Title: VIT_06s0061g00410 (ABC transporter domain-containing protein) in Vitis vinifera [F6GWA0]

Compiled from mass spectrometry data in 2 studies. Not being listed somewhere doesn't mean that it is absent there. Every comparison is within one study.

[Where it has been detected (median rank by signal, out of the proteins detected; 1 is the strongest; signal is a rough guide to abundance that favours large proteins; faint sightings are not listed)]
berry skin — rank 350 of 1000 (1 study)
young leaf (Vitis vinifera with Grapevine red blotch virus) — rank 910 of 2400 (1 study)
young leaf — rank 940 of 2400 (1 study)
leaf — rank 1600 of 2900 (1 study)
leaf (Vitis vinifera with Grapevine red blotch virus) — rank 1700 of 3000 (1 study)
leaf petiole (Vitis vinifera with Grapevine red blotch virus) — rank 2200 of 4000 (1 study)
leaf petiole — rank 2600 of 3900 (1 study)